== Macaca fascicularis RCN2, Reticulocalbin 2 [A0A2K5UT22] ==

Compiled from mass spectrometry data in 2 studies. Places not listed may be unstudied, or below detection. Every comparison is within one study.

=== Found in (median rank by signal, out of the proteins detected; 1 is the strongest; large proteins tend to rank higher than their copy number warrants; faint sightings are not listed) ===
* cerebral cortex	rank 1300 of 5300 (1 study)
* spinal cord	rank 1400 of 5200 (1 study)

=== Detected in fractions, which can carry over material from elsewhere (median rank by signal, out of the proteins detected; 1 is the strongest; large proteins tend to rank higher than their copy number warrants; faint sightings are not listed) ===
* cerebral cortex, synaptosomes	rank 740 of 7900 (1 study)